# Lamin-B1 (Lmnb1) in Mus musculus (entries 1 to 207 of 621)

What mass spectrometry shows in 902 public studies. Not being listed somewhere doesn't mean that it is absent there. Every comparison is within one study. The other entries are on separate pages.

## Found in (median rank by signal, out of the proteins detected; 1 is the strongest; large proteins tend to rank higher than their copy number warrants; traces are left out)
  spleen B cells; rank 12 of 5900 (2 studies, 11 to 14)
  cortical GFP-negative cells; rank 12 of 3900 (2 studies, 8 to 16)
  naive CD4+ T cells; rank 12 of 3500 (4 studies, 6 to 26)
  dorsal root ganglion macrophages; rank 9 of 1900 (1 study)
  induced regulatory T cells; rank 13 of 3800 (1 study)
  spinal cord stem cell cultures; rank 15 of 4900 (1 study)
  bone marrow pro/pre-B cells; rank 14 of 4200 (1 study)
  hematopoietic stem cells; rank 10 of 1500 (3 studies, 9 to 19)
  B cells; rank 22 of 6000 (3 studies, 13 to 97)
  CD4+ T cells; rank 23 of 6100 (9 studies, middle half 18 to 110)
  naive CD8+ T cells; rank 24 of 4700 (2 studies, 22 to 25)
  activated CD4+ T cells; rank 26 of 4600 (2 studies, 23 to 29)
  Th2 cells; rank 32 of 7200 (2 studies, 29 to 36)
  bone marrow monocytes; rank 25 of 4100 (1 study)
  neocortex; rank 29 of 5100 (1 study)
  preMegE bone marrow progenitors; rank 27 of 4200 (1 study)
  inhibitory forebrain neurons; rank 26 of 3800 (1 study)
  T cells; rank 31 of 5100 (4 studies, 20 to 200)
  alveolar type 2 cells; rank 27 of 3700 (1 study)
  embryo head; rank 38 of 7400 (1 study)
  blood basophils; rank 28 of 3700 (1 study)
  spleen T cells; rank 28 of 3300 (1 study)
  MutuDC cells; rank 39 of 6400 (1 study)
  blood progenitor cells; rank 45 of 8300 (1 study)
  Hoxb8-FL cells; rank 26 of 2600 (1 study)
  activated B cells; rank 45 of 7800 (2 studies, 39 to 51)
  colon epithelium (Mus musculus with Citrobacter rodentium); rank 41 of 6300 (1 study)
  rod photoreceptors; rank 17 of 1100 (1 study)
  peritoneal exudate cells; rank 37 of 4700 (1 study)
  tail tendon; rank 26 of 2300 (1 study)
  activated splenocytes; rank 39 of 5000 (1 study)
  peritoneal mast cells; rank 39 of 4700 (1 study)
  lymph node T cells; rank 48 of 7000 (1 study)
  cortical cultures; rank 32 of 2700 (2 studies, 18 to 47)
  retinal progenitor cells; rank 44 of 4700 (1 study)
  pre-B cells; rank 35 of 3000 (2 studies, 15 to 55)
  forebrain; rank 56 of 7600 (1 study)
  cortical cultures (Mus musculus with Human alphaherpesvirus 1); rank 42 of 4100 (1 study)
  bone marrow inflammatory monocytes; rank 54 of 6700 (1 study)
  heart endothelial cells; rank 19 of 820 (1 study)
  cardiac endothelial cells; rank 31 of 2100 (1 study)
  posterior presomitic mesoderm; rank 59 of 7400 (1 study)
  mIMCD-3 cells; rank 52 of 5100 (2 studies, 48 to 55)
  splenic marginal zone B cells; rank 51 of 4900 (1 study)
  splenic CD4+ T cells; rank 30 of 1700 (1 study)
  AML cells; rank 55 of 5600 (1 study)
  lung tumor; rank 52 of 5000 (2 studies, 25 to 79)
  marginal zone B cells; rank 52 of 4900 (1 study)
  mesangial cells; rank 44 of 3500 (1 study)
  cortical neurons (Mus musculus with West Nile virus); rank 52 of 4800 (1 study)
  somites; rank 65 of 7500 (1 study)
  lineage-negative bone marrow cells; rank 48 of 4000 (1 study)
  neural retina; rank 61 of 6200 (2 studies, 49 to 73)
  anterior presomitic mesoderm; rank 67 of 7500 (1 study)
  skeletal muscle endothelial cells; rank 22 of 810 (1 study)
  dendritic cells; rank 19 of 560 (1 study)
  trachea; rank 29 of 1300 (1 study)
  glomerular endothelial cells; rank 53 of 4000 (1 study)
  kidney medullary cells; rank 56 of 4200 (1 study)
  cortical thymic epithelial cells; rank 47 of 2900 (1 study)
  preCFU-E bone marrow progenitors; rank 58 of 4400 (1 study)
  spleen; rank 69 of 6100 (13 studies, middle half 63 to 200)
  spinal cord macrophages; rank 83 of 8400 (1 study)
  cerebral microvessels; rank 45 of 2300 (1 study)
  pelvis; rank 74 of 6100 (1 study)
  retina; rank 54 of 3000 (16 studies, middle half 37 to 92)
  head; rank 74 of 5800 (1 study)
  forearm bone; rank 78 of 6400 (1 study)
  embryonic cerebral cortex; rank 78 of 6200 (2 studies, 62 to 94)
  lung neutrophils; rank 64 of 4000 (2 studies, 43 to 86)
  forebrain excitatory neurons; rank 70 of 4700 (1 study)
  lung endothelial cells; rank 31 of 900 (1 study)
  preosteoclasts; rank 77 of 5600 (1 study)
  fetal liver HSPCs; rank 66 of 3800 (1 study)
  spinal cord neural stem cells; rank 79 of 5400 (1 study)
  liver sinusoidal endothelial cells; rank 88 of 6500 (1 study)
  hepatoma cells; rank 110 of 8600 (1 study)
  cone photoreceptors; rank 39 of 1100 (1 study)
  colon crypt stem cells; rank 47 of 1600 (1 study)
  thymus; rank 100 of 7800 (3 studies, 69 to 1300)
  cardiac outflow tract; rank 94 of 6200 (1 study)
  spermatogonia; rank 94 of 5900 (2 studies, 92 to 96)
  gastruloids; rank 87 of 5000 (1 study)
  T-cell blasts; rank 79 of 4100 (1 study)
  colon absorptive progenitor cells; rank 51 of 1600 (1 study)
  CD8+ T cells; rank 100 of 6500 (15 studies, middle half 68 to 130)
  neural progenitor cells; rank 64 of 2400 (3 studies, 17 to 150)
  cortical projection neurons; rank 51 of 1400 (1 study)
  ovary; rank 110 of 6900 (2 studies, 57 to 170)
  neural stem cells; rank 82 of 3600 (4 studies, 26 to 270)
  microglia; rank 100 of 5600 (10 studies, middle half 59 to 570)
  kidney glomerulus; rank 130 of 8800 (1 study)
  sublingual gland; rank 88 of 3900 (1 study)
  fibroblasts; rank 110 of 6400 (2 studies, 93 to 130)
  EpH4 cells; rank 61 of 1800 (1 study)
  pancreatic epithelial cells; rank 110 of 5400 (1 study)
  liver endothelial cells; rank 96 of 4100 (1 study)
  pancreatic cancer organoids; rank 110 of 5100 (1 study)
  CGR8 cells; rank 120 of 6000 (1 study)
  Th17 cells; rank 110 of 4600 (2 studies, 96 to 120)
  skin fibroblasts; rank 120 of 5400 (1 study)
  colon enterocytes; rank 63 of 1500 (1 study)
  back skin; rank 98 of 3600 (1 study)
  podocytes; rank 120 of 5500 (2 studies, 82 to 160)
  splenic red pulp macrophages; rank 130 of 6400 (1 study)
  cytotoxic T cells; rank 140 of 6600 (5 studies, 98 to 150)
  bone marrow neutrophils; rank 100 of 3700 (4 studies, 62 to 170)
  calvaria; rank 120 of 4600 (1 study)
  intestinal organoids; rank 120 of 4600 (3 studies, 82 to 520)
  spermatocytes; rank 150 of 7000 (1 study)
  cochlea; rank 65 of 1300 (1 study)
  embryonic stem cells; rank 130 of 4900 (26 studies, middle half 78 to 180)
  LM3 cells; rank 140 of 5800 (1 study)
  small intestine epithelium; rank 120 of 4200 (2 studies, 96 to 150)
  type II pneumocytes; rank 76 of 1600 (1 study)
  natural killer cells; rank 130 of 4600 (2 studies, 30 to 230)
  glomeruli; rank 190 of 9700 (1 study)
  E0771 cells; rank 150 of 6000 (1 study)
  γδT17 cells; rank 150 of 6100 (1 study)
  Y1 cells; rank 110 of 3400 (1 study)
  MH22a cells; rank 150 of 6300 (1 study)
  colon secretory progenitor cells; rank 66 of 1100 (1 study)
  MEF cells; rank 140 of 5100 (1 study)
  gastric epithelial cells; rank 130 of 4400 (1 study)
  kidney abscess (Mus musculus with Staphylococcus aureus); rank 95 of 2100 (1 study)
  J774A.1 cells; rank 120 of 3200 (2 studies, 86 to 150)
  LLC cells; rank 160 of 5500 (1 study)
  abscess interface (Mus musculus with Staphylococcus aureus); rank 99 of 2200 (1 study)
  diaphragm; rank 170 of 6100 (1 study)
  Ba/F3 cells; rank 150 of 4900 (3 studies, 120 to 280)
  ML-1 cells; rank 180 of 7000 (1 study)
  B16-F10 cells; rank 180 of 7400 (1 study)
  colon epithelial cells; rank 150 of 4700 (5 studies, 100 to 220)
  cecal submucosal edema; rank 98 of 2100 (1 study)
  brain endothelial cells; rank 120 of 3100 (7 studies, 16 to 500)
  colon tuft cells; rank 64 of 830 (1 study)
  femur; rank 140 of 3700 (2 studies, 66 to 210)
  leukemia stem cells; rank 170 of 6100 (2 studies, 120 to 230)
  bone marrow myeloid cells; rank 39 of 300 (1 study)
  CLU177 cells; rank 150 of 4100 (1 study)
  RAW264.7 cells (Mus musculus with Streptococcus suis); rank 120 of 2800 (1 study)
  pluripotent stem cells; rank 200 of 7000 (1 study)
  monocytic MDSCs; rank 100 of 1900 (1 study)
  muscle satellite cells; rank 130 of 2700 (1 study)
  BMA3.1A7 cells; rank 190 of 5500 (1 study)
  lung fibroblasts; rank 210 of 7100 (1 study)
  seminal vesicle; rank 60 of 560 (1 study)
  blastocyst; rank 170 of 4200 (5 studies, 100 to 300)
  forepaw; rank 150 of 3500 (1 study)
  J774A.1 cells (Mus musculus with Mycobacterium smegmatis); rank 54 of 430 (1 study)
  B16 cells; rank 200 of 5600 (1 study)
  peripheral nerve; rank 150 of 2900 (1 study)
  pulmonary artery smooth muscle cells; rank 130 of 2200 (1 study)
  liver-recruited macrophages; rank 190 of 4600 (1 study)
  intestinal crypts; rank 170 of 3800 (2 studies, 93 to 250)
  LSK hematopoietic stem and progenitor cells; rank 110 of 1500 (1 study)
  jejunum; rank 190 of 4500 (4 studies, 140 to 410)
  glomerulus; rank 180 of 4200 (5 studies, 51 to 770)
  hematopoietic progenitor cells; rank 230 of 6600 (1 study)
  lung; rank 210 of 5000 (22 studies, middle half 100 to 320)
  reprogrammed hepatocytes; rank 180 of 3800 (1 study)
  intestinal epithelial cells; rank 260 of 7300 (1 study)
  osteoclasts; rank 180 of 3400 (1 study)
  mast cells; rank 250 of 6600 (1 study)
  bone marrow stromal cells; rank 86 of 800 (1 study)
  distal colon; rank 240 of 6000 (1 study)
  blood myeloid cells; rank 240 of 6000 (1 study)
  peritoneal macrophages; rank 260 of 6800 (1 study)
  cortical neurons; rank 220 of 4900 (9 studies, middle half 50 to 300)
  bone marrow; rank 170 of 2600 (5 studies, 82 to 280)
  proximal colon; rank 250 of 5900 (1 study)
  small cell lung cancer cells; rank 250 of 5700 (1 study)
  muscle stem cells; rank 260 of 5900 (2 studies, 23 to 490)
  RAW264.7 cells; rank 210 of 3800 (6 studies, 60 to 710)
  myeloid-derived suppressor cells; rank 63 of 340 (1 study)
  neuroblastoma tumor; rank 310 of 8200 (2 studies, 160 to 460)
  olfactory bulb; rank 210 of 3600 (3 studies, 83 to 240)
  hepatocellular carcinoma tumor; rank 110 of 1100 (1 study)
  circle of Willis; rank 220 of 4000 (1 study)
  TtT/GF cells; rank 160 of 2000 (1 study)
  lymph node fibroblastic reticular cells; rank 190 of 2800 (1 study)
  Neuro-2a cells; rank 270 of 5200 (4 studies, 190 to 560)
  macrophages; rank 270 of 5500 (2 studies, 260 to 290)
  cultured microglia; rank 310 of 7000 (1 study)
  lung adenocarcinoma cells; rank 280 of 5500 (1 study)
  cerebellum; rank 220 of 3500 (12 studies, middle half 140 to 390)
  bone marrow-derived macrophages; rank 260 of 4300 (12 studies, middle half 140 to 500)
  submandibular gland; rank 250 of 3900 (1 study)
  large intestine; rank 350 of 7300 (1 study)
  cornea; rank 130 of 1000 (2 studies, 110 to 150)
  AML12 cells; rank 260 of 3900 (2 studies, 170 to 360)
  alveolar macrophages; rank 270 of 4000 (1 study)
  sciatic nerve; rank 290 of 4500 (5 studies, 110 to 670)
  colon; rank 250 of 3300 (12 studies, middle half 210 to 300)
  primary myoblasts; rank 310 of 5000 (2 studies, 110 to 510)
  flexor digitorum brevis muscle; rank 180 of 1700 (1 study)
  lung tumor-derived cells; rank 190 of 1800 (1 study)
  visceral adipose tissue; rank 360 of 6300 (2 studies, 130 to 580)
  Hoxb8-derived neutrophils; rank 280 of 3900 (1 study)
  colonic mucus; rank 180 of 1500 (1 study)
  cecum; rank 300 of 4200 (1 study)
  mammary tumor cells; rank 240 of 2700 (1 study)
  cortical astrocytes; rank 290 of 3900 (2 studies, 190 to 390)
  NIH-3T3 cells; rank 300 of 4300 (9 studies, middle half 210 to 330)
  immortalized macrophages; rank 270 of 3400 (2 studies, 190 to 350)
  lens; rank 260 of 3100 (2 studies, 130 to 390)
  intestine; rank 370 of 6000 (4 studies, 110 to 530)